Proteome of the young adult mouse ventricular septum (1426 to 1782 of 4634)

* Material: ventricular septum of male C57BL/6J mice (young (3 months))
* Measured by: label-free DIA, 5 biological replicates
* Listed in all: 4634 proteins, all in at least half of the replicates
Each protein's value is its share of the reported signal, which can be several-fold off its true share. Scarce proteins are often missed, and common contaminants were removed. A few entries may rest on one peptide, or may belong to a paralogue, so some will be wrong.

rank,gene name,protein name,amount (ppm),seen in
1426,Yars1,"Tyrosine--tRNA ligase, cytoplasmic",31,5/5
1427,Arpc1b,Actin-related protein 2/3 complex subunit 1B,31,5/5
1428,Nme3,Nucleoside diphosphate kinase 3,31,5/5
1429,Kpna6,Importin subunit alpha-7,31,5/5
1430,Rbm8a,RNA-binding protein 8A,31,5/5
1431,Ccdc51,Mitochondrial potassium channel,31,5/5
1432,Mat2b,Methionine adenosyltransferase 2 subunit beta,31,5/5
1433,Tnni3k,Serine/threonine-protein kinase TNNI3K,31,5/5
1434,Rps27l,Small ribosomal subunit protein eS27-like,31,5/5
1435,Clint1,Clathrin interactor 1,31,5/5
1436,Nt5c2,Cytosolic purine 5'-nucleotidase,31,5/5
1437,Nono,Non-POU domain-containing octamer-binding protein,31,5/5
1438,Cfb,Complement factor B,31,5/5
1439,Mrpl24,Large ribosomal subunit protein uL24m,30,5/5
1440,Pcyt2,Ethanolamine-phosphate cytidylyltransferase,30,5/5
1441,Cpq,Carboxypeptidase Q,30,5/5
1442,Psmb2,Proteasome subunit beta type-2,30,5/5
1443,Coro1c,Coronin-1C,30,5/5
1444,Uso1,General vesicular transport factor p115,30,5/5
1445,Ndufaf2,NADH dehydrogenase [ubiquinone] 1 alpha subcomplex assembly factor 2,30,5/5
1446,Ccdc127,Coiled-coil domain-containing protein 127,30,5/5
1447,Cmc2,COX assembly mitochondrial protein 2 homolog,30,5/5
1448,Yes1,Tyrosine-protein kinase Yes,30,5/5
1449,U2af2,Splicing factor U2AF 65 kDa subunit,30,5/5
1450,Rdh13,Retinol dehydrogenase 13,30,5/5
1451,Cox20,"Cytochrome c oxidase assembly protein COX20, mitochondrial",30,5/5
1452,Czib,CXXC motif containing zinc binding protein,30,5/5
1453,Sun2,SUN domain-containing protein 2,30,5/5
1454,Coro1b,Coronin-1B,30,5/5
1455,Atp6v1a,V-type proton ATPase catalytic subunit A,30,5/5
1456,Tmem177,Transmembrane protein 177,30,5/5
1457,Upf1,Regulator of nonsense transcripts 1,30,5/5
1458,Kank2,KN motif and ankyrin repeat domain-containing protein 2,30,5/5
1459,Tial1,Nucleolysin TIAR,30,5/5
1460,Caprin1,Caprin-1,30,5/5
1461,Gnb3,Guanine nucleotide-binding protein G(I)/G(S)/G(T) subunit beta-3,30,5/5
1462,Slk,STE20-like serine/threonine-protein kinase,30,5/5
1463,Lims2,LIM and senescent cell antigen-like-containing domain protein 2,30,5/5
1464,Ilf2,Interleukin enhancer-binding factor 2,30,5/5
1465,Agpat2,1-acyl-sn-glycerol-3-phosphate acyltransferase beta,30,5/5
1466,Mars1,"Methionine--tRNA ligase, cytoplasmic",30,5/5
1467,Abcc9,ATP-binding cassette sub-family C member 9,30,5/5
1468,P4hb,Protein disulfide-isomerase,30,5/5
1469,Phospho1,Phosphoethanolamine/phosphocholine phosphatase,30,5/5
1470,Ruvbl1,RuvB-like 1,29,5/5
1471,Psme1,Proteasome activator complex subunit 1,29,5/5
1472,Rpl31,Large ribosomal subunit protein eL31,29,5/5
1473,Trappc6b,Trafficking protein particle complex subunit 6B,29,5/5
1474,Cyct,"Cytochrome c, testis-specific",29,5/5
1475,Psmd8,26S proteasome non-ATPase regulatory subunit 8,29,5/5
1476,Gpam,"Glycerol-3-phosphate acyltransferase 1, mitochondrial",29,5/5
1477,Mrpl16,Large ribosomal subunit protein uL16m,29,5/5
1478,Ybx3,Y-box-binding protein 3,29,5/5
1479,Emc4,ER membrane protein complex subunit 4,29,5/5
1480,Get3,ATPase GET3,29,5/5
1481,Arf6,ADP-ribosylation factor 6,29,5/5
1482,Stx7,Syntaxin-7,29,5/5
1483,Scrn2,Secernin-2,29,5/5
1484,Fhod3,FH1/FH2 domain-containing protein 3,29,5/5
1485,Rraga,Ras-related GTP-binding protein A,29,5/5
1486,Nudt6,Nucleoside diphosphate-linked moiety X motif 6,29,5/5
1487,Ctnnd1,Catenin delta-1,29,5/5
1488,Gng12,Guanine nucleotide-binding protein G(I)/G(S)/G(O) subunit gamma-12,29,5/5
1489,Tmx3,Protein disulfide-isomerase TMX3,29,5/5
1490,Arhgef7,Rho guanine nucleotide exchange factor 7,29,5/5
1491,Abat,"4-aminobutyrate aminotransferase, mitochondrial",28,5/5
1492,Dnajc28,DnaJ homolog subfamily C member 28,28,5/5
1493,Copb1,Coatomer subunit beta,28,5/5
1494,Add1,Alpha-adducin,28,5/5
1495,Stat1,Signal transducer and activator of transcription 1,28,5/5
1496,Urod,Uroporphyrinogen decarboxylase,28,5/5
1497,Coq3,"Ubiquinone biosynthesis O-methyltransferase, mitochondrial",28,5/5
1498,Cxadr,Coxsackievirus and adenovirus receptor homolog,28,5/5
1499,Mesd,LRP chaperone MESD,28,5/5
1500,Cacybp,Calcyclin-binding protein,28,5/5
1501,Timm9,Mitochondrial import inner membrane translocase subunit Tim9,28,5/5
1502,Postn,Periostin,28,5/5
1503,Slc25a34,Solute carrier family 25 member 34,28,5/5
1504,Ndufaf7,"Protein arginine methyltransferase NDUFAF7, mitochondrial",28,5/5
1505,Stx4,Syntaxin-4,28,5/5
1506,F11r,Junctional adhesion molecule A,28,5/5
1507,Mrps26,Small ribosomal subunit protein mS26,28,5/5
1508,Map2k1,Dual specificity mitogen-activated protein kinase kinase 1,28,5/5
1509,Nudt19,Acyl-coenzyme A diphosphatase NUDT19,28,5/5
1510,Pals2,Protein PALS2,28,5/5
1511,Pdlim7,PDZ and LIM domain protein 7,28,5/5
1512,Epb41l2,Band 4.1-like protein 2,28,5/5
1513,Galk1,Galactokinase,28,5/5
1514,Pdlim1,PDZ and LIM domain protein 1,28,5/5
1515,Mrpl40,Large ribosomal subunit protein mL40,28,5/5
1516,Usp15,Ubiquitin carboxyl-terminal hydrolase 15,28,5/5
1517,Uggt1,UDP-glucose:glycoprotein glucosyltransferase 1,28,5/5
1518,Septin8,Septin-8,28,5/5
1519,Copb2,Coatomer subunit beta',28,5/5
1520,Arpc1a,Actin-related protein 2/3 complex subunit 1A,28,5/5
1521,Lpcat3,Lysophospholipid acyltransferase 5,28,5/5
1522,Itga6,Integrin alpha-6,28,5/5
1523,Xpo1,Exportin-1,28,5/5
1524,Hnrnpf,Heterogeneous nuclear ribonucleoprotein F,28,5/5
1525,Rrbp1,Ribosome-binding protein 1,28,5/5
1526,Adh1,Alcohol dehydrogenase 1,28,5/5
1527,Dnajc30,"DnaJ homolog subfamily C member 30, mitochondrial",28,5/5
1528,Rbpms,RNA-binding protein with multiple splicing,27,5/5
1529,Cisd2,CDGSH iron-sulfur domain-containing protein 2,27,5/5
1530,Xpnpep1,Xaa-Pro aminopeptidase 1,27,5/5
1531,Nherf2,Na(+)/H(+) exchange regulatory cofactor NHE-RF2,27,5/5
1532,Q8WUR0,Protein C19orf12 homolog,27,5/5
1533,Srp54,Signal recognition particle subunit SRP54,27,5/5
1534,Mapkapk2,MAP kinase-activated protein kinase 2,27,5/5
1535,Emc2,ER membrane protein complex subunit 2,27,5/5
1536,Ppp1r12a,Protein phosphatase 1 regulatory subunit 12A,27,5/5
1537,Tppp3,Tubulin polymerization-promoting protein family member 3,27,5/5
1538,Farsa,Phenylalanine--tRNA ligase alpha subunit,27,5/5
1539,Blvrb,Flavin reductase (NADPH),27,5/5
1540,Fam98a,Protein FAM98A,27,5/5
1541,Popdc2,Popeye domain-containing protein 2,27,5/5
1542,Lpp,Lipoma-preferred partner homolog,27,5/5
1543,Grb14,Growth factor receptor-bound protein 14,27,5/5
1544,Lactb,"Serine beta-lactamase-like protein LACTB, mitochondrial",27,5/5
1545,Nhlrc2,NHL repeat-containing protein 2,27,5/5
1546,Gnpda1,Glucosamine-6-phosphate deaminase 1,27,5/5
1547,Lyrm9,LYR motif-containing protein 9,27,5/5
1548,Suox,"Sulfite oxidase, mitochondrial",27,5/5
1549,Prodh,"Proline dehydrogenase 1, mitochondrial",27,5/5
1550,Psmb4,Proteasome subunit beta type-4,27,5/5
1551,Ndufaf3,NADH dehydrogenase [ubiquinone] 1 alpha subcomplex assembly factor 3,27,5/5
1552,Maoa,Amine oxidase [flavin-containing] A,27,5/5
1553,Uqcc5,Ubiquinol-cytochrome c reductase complex assembly factor 5,27,5/5
1554,Cavin3,Caveolae-associated protein 3,27,5/5
1555,Dynlt3,Dynein light chain Tctex-type 3,27,5/5
1556,Itih4,"Inter alpha-trypsin inhibitor, heavy chain 4",27,5/5
1557,Lipe,Hormone-sensitive lipase,27,5/5
1558,Dmac2l,"ATP synthase subunit s, mitochondrial",27,5/5
1559,Erp29,Endoplasmic reticulum resident protein 29,27,5/5
1560,Ampd3,AMP deaminase 3,27,5/5
1561,Dag1,Dystroglycan 1,27,5/5
1562,Rps5,Small ribosomal subunit protein uS7,27,5/5
1563,Afm,Afamin,27,5/5
1564,Pabpn1,Polyadenylate-binding protein 2,26,5/5
1565,Rpn2,Dolichyl-diphosphooligosaccharide--protein glycosyltransferase subunit 2,26,5/5
1566,Cul1,Cullin-1,26,5/5
1567,Mrpl13,Large ribosomal subunit protein uL13m,26,5/5
1568,Cfi,Complement factor I,26,5/5
1569,Fmo1,Flavin-containing monooxygenase 1,26,5/5
1570,Mcee,"Methylmalonyl-CoA epimerase, mitochondrial",26,5/5
1571,Snrpa1,U2 small nuclear ribonucleoprotein A',26,5/5
1572,P03987,Ig gamma-3 chain C region,26,5/5
1573,G3bp2,Ras GTPase-activating protein-binding protein 2,26,5/5
1574,Bub3,Mitotic checkpoint protein BUB3,26,5/5
1575,Nubpl,Iron-sulfur cluster transfer protein NUBPL,26,5/5
1576,Mfn2,Mitofusin-2,26,5/5
1577,Aldh1b1,"Aldehyde dehydrogenase X, mitochondrial",26,5/5
1578,Itih2,Inter-alpha-trypsin inhibitor heavy chain H2,26,5/5
1579,Herc4,Probable E3 ubiquitin-protein ligase HERC4,26,5/5
1580,Gja1,Gap junction alpha-1 protein,26,5/5
1581,Comt,Catechol O-methyltransferase,26,5/5
1582,Bzw1,eIF5-mimic protein 2,26,5/5
1583,Aldh3a2,Aldehyde dehydrogenase family 3 member A2,26,5/5
1584,S100a13,Protein S100-A13,26,5/5
1585,Atp6v0a1,V-type proton ATPase 116 kDa subunit a 1,26,5/5
1586,Nt5c1a,Cytosolic 5'-nucleotidase 1A,26,5/5
1587,Aars1,"Alanine--tRNA ligase, cytoplasmic",26,5/5
1588,Snx5,Sorting nexin-5,26,5/5
1589,Ptpa,Serine/threonine-protein phosphatase 2A activator,26,5/5
1590,Clasp1,CLIP-associating protein 1,26,5/5
1591,Erap1,Endoplasmic reticulum aminopeptidase 1,26,5/5
1592,Tecr,Very-long-chain enoyl-CoA reductase,25,5/5
1593,Cd300lg,CMRF35-like molecule 9,25,5/5
1594,Gatb,"Glutamyl-tRNA(Gln) amidotransferase subunit B, mitochondrial",25,5/5
1595,Flnb,Filamin-B,25,5/5
1596,Hars2,"Histidine--tRNA ligase, mitochondrial",25,5/5
1597,Tkt,Transketolase,25,5/5
1598,Tmed9,Transmembrane emp24 domain-containing protein 9,25,5/5
1599,Fam98b,Protein FAM98B,25,5/5
1600,Cdh5,Cadherin-5,25,5/5
1601,Mtco1,Cytochrome c oxidase subunit 1,25,4/5
1602,Yars2,"Tyrosine--tRNA ligase, mitochondrial",25,5/5
1603,Surf1,Surfeit locus protein 1,25,5/5
1604,Phpt1,14 kDa phosphohistidine phosphatase,25,5/5
1605,Nudt13,"NAD(P)H pyrophosphatase NUDT13, mitochondrial",25,5/5
1606,Mrpl21,Large ribosomal subunit protein bL21m,25,5/5
1607,Xirp2,Xin actin-binding repeat-containing protein 2,25,5/5
1608,Cd38,ADP-ribosyl cyclase/cyclic ADP-ribose hydrolase 1,25,5/5
1609,Phyh,"Phytanoyl-CoA dioxygenase, peroxisomal",25,5/5
1610,Mospd1,Motile sperm domain-containing protein 1,25,5/5
1611,Eif4a3,Eukaryotic initiation factor 4A-III,25,5/5
1612,Trappc5,Trafficking protein particle complex subunit 5,25,5/5
1613,Ganab,Neutral alpha-glucosidase AB,25,5/5
1614,Aldh7a1,Alpha-aminoadipic semialdehyde dehydrogenase,25,5/5
1615,Hmgn5,High mobility group nucleosome-binding domain-containing protein 5,25,5/5
1616,Snrpg,Small nuclear ribonucleoprotein G,25,5/5
1617,Lcp1,Plastin-2,25,5/5
1618,Eif3m,Eukaryotic translation initiation factor 3 subunit M,25,5/5
1619,Rfk,Riboflavin kinase,25,5/5
1620,Card19,Caspase recruitment domain-containing protein 19,25,5/5
1621,Cox16,"Cytochrome c oxidase assembly protein COX16 homolog, mitochondrial",25,5/5
1622,Gstp1/Gstp2,Glutathione S-transferase P 1,25,5/5
1623,Mtif2,"Translation initiation factor IF-2, mitochondrial",25,5/5
1624,Qrsl1,"Glutamyl-tRNA(Gln) amidotransferase subunit A, mitochondrial",25,5/5
1625,Mrps18a,Large ribosomal subunit protein mL66,25,5/5
1626,Iqgap1,Ras GTPase-activating-like protein IQGAP1,25,5/5
1627,Dnm1,Dynamin-1,25,5/5
1628,Drg2,Developmentally-regulated GTP-binding protein 2,25,5/5
1629,Get4,Golgi to ER traffic protein 4 homolog,24,5/5
1630,Tomm40l,Mitochondrial import receptor subunit TOM40B,24,5/5
1631,Rab22a,Ras-related protein Rab-22A,24,5/5
1632,Epb41,Protein 4.1,24,5/5
1633,Dtymk,Thymidylate kinase,24,5/5
1634,Arl2,ADP-ribosylation factor-like protein 2,24,5/5
1635,Lama4,Laminin subunit alpha-4,24,5/5
1636,Huwe1,E3 ubiquitin-protein ligase HUWE1,24,5/5
1637,Map2k4,Dual specificity mitogen-activated protein kinase kinase 4,24,5/5
1638,Anxa3,Annexin A3,24,5/5
1639,Pmm2,Phosphomannomutase 2,24,5/5
1640,Cul3,Cullin-3,24,5/5
1641,Cpne3,Copine-3,24,5/5
1642,Aoc3,Amine oxidase [copper-containing] 3,24,5/5
1643,Srp9,Signal recognition particle 9 kDa protein,24,5/5
1644,Cox5a,"Cytochrome c oxidase subunit 5A, mitochondrial",24,5/5
1645,Asb2,Ankyrin repeat and SOCS box protein 2,24,5/5
1646,Ubap2l,Ubiquitin-associated protein 2-like,24,5/5
1647,Dync1li2,Cytoplasmic dynein 1 light intermediate chain 2,24,5/5
1648,Pdcd10,Programmed cell death protein 10,24,5/5
1649,Guk1,Guanylate kinase,24,5/5
1650,Slc25a46,Mitochondrial outer membrane protein SLC25A46,24,5/5
1651,Ndufaf1,"Complex I intermediate-associated protein 30, mitochondrial",24,5/5
1652,Impdh2,Inosine-5'-monophosphate dehydrogenase 2,24,5/5
1653,Cttn,Src substrate cortactin,24,5/5
1654,Csnk2a1,Casein kinase II subunit alpha,24,5/5
1655,Dpp3,Dipeptidyl peptidase 3,24,5/5
1656,Stub1,E3 ubiquitin-protein ligase CHIP,24,5/5
1657,Clpx,"ATP-dependent clpX-like chaperone, mitochondrial",24,5/5
1658,Asah1,Acid ceramidase,24,5/5
1659,Thy1,Thy-1 membrane glycoprotein,24,5/5
1660,H2-D1,"H-2 class I histocompatibility antigen, D-B alpha chain",24,5/5
1661,Atxn2,Ataxin-2,24,5/5
1662,Bnip1,Vesicle transport protein SEC20,23,5/5
1663,Gls,"Glutaminase kidney isoform, mitochondrial",23,5/5
1664,Cops5,COP9 signalosome complex subunit 5,23,5/5
1665,Derl1,Derlin-1,23,5/5
1666,Pi4ka,Phosphatidylinositol 4-kinase alpha,23,5/5
1667,Rab5b,Ras-related protein Rab-5B,23,5/5
1668,Sptb,"Spectrin beta chain, erythrocytic",23,5/5
1669,Cdh13,Cadherin-13,23,5/5
1670,Vta1,Vacuolar protein sorting-associated protein VTA1 homolog,23,5/5
1671,Cmpk1,UMP-CMP kinase,23,5/5
1672,H2bc7/H2bc14/H2bc3/…,Histone H2B type 1-F/J/L,23,5/5
1673,Capns1,Calpain small subunit 1,23,5/5
1674,Coro1a,Coronin-1A,23,5/5
1675,Ddx17,Probable ATP-dependent RNA helicase DDX17,23,5/5
1676,Purb,Transcriptional regulator protein Pur-beta,23,5/5
1677,Fetub,Fetuin-B,23,5/5
1678,Adck1,AarF domain-containing protein kinase 1,23,5/5
1679,Hspa2,Heat shock-related 70 kDa protein 2,23,5/5
1680,Ap3b1,AP-3 complex subunit beta-1,23,5/5
1681,Emc1,ER membrane protein complex subunit 1,23,5/5
1682,Nop56,Nucleolar protein 56,23,5/5
1683,Anks1a,Ankyrin repeat and SAM domain-containing protein 1A,23,5/5
1684,Rcc1,Regulator of chromosome condensation,23,5/5
1685,Coasy,Bifunctional coenzyme A synthase,23,5/5
1686,Cotl1,Coactosin-like protein,23,5/5
1687,Aldoc,Fructose-bisphosphate aldolase C,23,5/5
1688,Lum,Lumican,23,5/5
1689,Mapt,Microtubule-associated protein tau,23,5/5
1690,Mob1b/Mob1a,MOB kinase activator 1B,23,5/5
1691,Trmu,Mitochondrial tRNA-specific 2-thiouridylase 1,23,5/5
1692,Samhd1,Deoxynucleoside triphosphate triphosphohydrolase SAMHD1,23,5/5
1693,Habp2,Factor VII-activating protease,23,4/5
1694,Slc35f6,Solute carrier family 35 member F6,23,5/5
1695,L3hypdh,Trans-L-3-hydroxyproline dehydratase,23,5/5
1696,Mfap2,Microfibrillar-associated protein 2,23,5/5
1697,Atp2b1,Plasma membrane calcium-transporting ATPase 1,23,5/5
1698,Hmga1,High mobility group protein HMG-I/HMG-Y,23,5/5
1699,Eef1b,Elongation factor 1-beta,23,5/5
1700,Lypla1,Acyl-protein thioesterase 1,23,5/5
1701,Pecr,Peroxisomal trans-2-enoyl-CoA reductase,23,5/5
1702,Rmnd1,Required for meiotic nuclear division protein 1 homolog,23,5/5
1703,Guf1,"Translation factor Guf1, mitochondrial",23,5/5
1704,Napa,Alpha-soluble NSF attachment protein,23,5/5
1705,Arl1,ADP-ribosylation factor-like protein 1,22,5/5
1706,Rps14,Small ribosomal subunit protein uS11,22,5/5
1707,Vps25,Vacuolar protein-sorting-associated protein 25,22,5/5
1708,Chmp1a,Charged multivesicular body protein 1a,22,5/5
1709,Tollip,Toll-interacting protein,22,5/5
1710,Dars2,"Aspartate--tRNA ligase, mitochondrial",22,5/5
1711,Arhgap1,Rho GTPase-activating protein 1,22,5/5
1712,Tars3,"Threonine--tRNA ligase 2, cytoplasmic",22,5/5
1713,Ldah,Lipid droplet-associated hydrolase,22,5/5
1714,Ipo5,Importin-5,22,5/5
1715,Ppp1r7,Protein phosphatase 1 regulatory subunit 7,22,5/5
1716,Capg,Macrophage-capping protein,22,5/5
1717,Rock2,Rho-associated protein kinase 2,22,5/5
1718,Gbp2,Guanylate-binding protein 2,22,5/5
1719,Flot2,Flotillin-2,22,5/5
1720,Lactb2,Endoribonuclease LACTB2,22,5/5
1721,Srp68,Signal recognition particle subunit SRP68,22,5/5
1722,Afg3l1,Mitochondrial inner membrane m-AAA protease component AFG3L1,22,5/5
1723,Gfus,GDP-L-fucose synthase,22,5/5
1724,Rars2,"Probable arginine--tRNA ligase, mitochondrial",22,5/5
1725,Vps29,Vacuolar protein sorting-associated protein 29,22,5/5
1726,Foxred1,FAD-dependent oxidoreductase domain-containing protein 1,22,5/5
1727,Sar1a,Small COPII coat GTPase SAR1A,22,5/5
1728,Dctn4,Dynactin subunit 4,22,5/5
1729,Ilf3,Interleukin enhancer-binding factor 3,22,5/5
1730,Pdia4,Protein disulfide-isomerase A4,22,5/5
1731,Trmt10c,tRNA methyltransferase 10 homolog C,22,5/5
1732,Alas1,"5-aminolevulinate synthase, non-specific, mitochondrial",22,5/5
1733,Terf2ip,Telomeric repeat-binding factor 2-interacting protein 1,22,4/5
1734,Vars2,"Valine--tRNA ligase, mitochondrial",22,5/5
1735,Stxbp3,Syntaxin-binding protein 3,22,5/5
1736,Sik3,Serine/threonine-protein kinase SIK3,22,5/5
1737,Cyp4b1,Cytochrome P450 4B1,22,5/5
1738,Alyref,THO complex subunit 4,22,5/5
1739,Fyco1,FYVE and coiled-coil domain-containing protein 1,22,5/5
1740,Rplp2,Large ribosomal subunit protein P2,22,5/5
1741,Jakmip3,Janus kinase and microtubule-interacting protein 3,22,5/5
1742,Erlin2,Erlin-2,22,5/5
1743,Cpsf6,Cleavage and polyadenylation specificity factor subunit 6,21,5/5
1744,Mrpl41,Large ribosomal subunit protein mL41,21,5/5
1745,Vamp8,Vesicle-associated membrane protein 8,21,5/5
1746,Inpp1,Inositol polyphosphate 1-phosphatase,21,5/5
1747,Chchd6,MICOS complex subunit Mic25,21,5/5
1748,Srpra,Signal recognition particle receptor subunit alpha,21,5/5
1749,Tomm34,Mitochondrial import receptor subunit TOM34,21,5/5
1750,Emc6,ER membrane protein complex subunit 6,21,5/5
1751,Gnao1,Guanine nucleotide-binding protein G(o) subunit alpha,21,5/5
1752,Aldh1a1,Aldehyde dehydrogenase 1A1,21,5/5
1753,Tmem33,Transmembrane protein 33,21,5/5
1754,Htatip2,Protein HTATIP2,21,5/5
1755,Thnsl1,Threonine synthase-like 1,21,5/5
1756,Isg15,Ubiquitin-like protein ISG15,21,3/5
1757,Copg1,Coatomer subunit gamma-1,21,5/5
1758,Smap2,Stromal membrane-associated protein 2,21,5/5
1759,Ppp1r13l,RelA-associated inhibitor,21,5/5
1760,Bri3bp,BRI3-binding protein,21,5/5
1761,Nudt8,Mitochondrial coenzyme A diphosphatase NUDT8,21,5/5
1762,Blmh,Bleomycin hydrolase,21,5/5
1763,Lmod3,Leiomodin-3,21,5/5
1764,Naalad2,N-acetylated-alpha-linked acidic dipeptidase 2,21,5/5
1765,Pgm2,Phosphopentomutase,21,5/5
1766,Coq4,"Ubiquinone biosynthesis protein COQ4 homolog, mitochondrial",21,5/5
1767,Ablim2,Actin-binding LIM protein 2,21,5/5
1768,Rnf123,E3 ubiquitin-protein ligase RNF123,21,5/5
1769,Hsd17b11,Estradiol 17-beta-dehydrogenase 11,21,5/5
1770,Cyrib,CYFIP-related Rac1 interactor B,21,5/5
1771,Tjp1,Tight junction protein 1,21,5/5
1772,Rbm24/Rbm38,RNA-binding protein 24,21,5/5
1773,Clec3b,Tetranectin,21,5/5
1774,Fis1,Mitochondrial fission 1 protein,21,5/5
1775,Add3,Gamma-adducin,21,5/5
1776,Mrpl12,Large ribosomal subunit protein bL12m,21,5/5
1777,Ubl5,Ubiquitin-like protein 5,21,4/5
1778,Cd200,OX-2 membrane glycoprotein,21,5/5
1779,Fn3k,Fructosamine-3-kinase,21,5/5
1780,Carhsp1,Calcium-regulated heat stable protein 1,21,5/5
1781,Ttc38,Tetratricopeptide repeat protein 38,21,5/5
1782,Hspbp1,Hsp70-binding protein 1,21,5/5